**OXR5 TLD-domain containing nucleolar protein, Arabidopsis thaliana**

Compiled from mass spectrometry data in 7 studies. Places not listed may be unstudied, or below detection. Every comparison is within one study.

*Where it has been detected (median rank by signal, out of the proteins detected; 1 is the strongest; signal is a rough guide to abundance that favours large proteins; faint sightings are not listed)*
* leaf | no. 2200 of 3700 (1 study)
* seedling | no. 3000 of 4800 (4 studies, 1700 to 4000)
* seed | no. 4300 of 7800 (1 study)

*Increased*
* whole Arabidopsis thaliana plants; var1-1 mutant vs wild type, under cold stress at 12 °C: 1.8× (n=3)

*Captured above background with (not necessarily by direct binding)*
* anti-GFP pull-downs from 3-week-old Arabidopsis thaliana plants; AtMC3-GFP pull-down vs wild-type (no GFP) pull-down, both after water withdrawal for 5 days: quantified only in MC3-OE drought (n=4)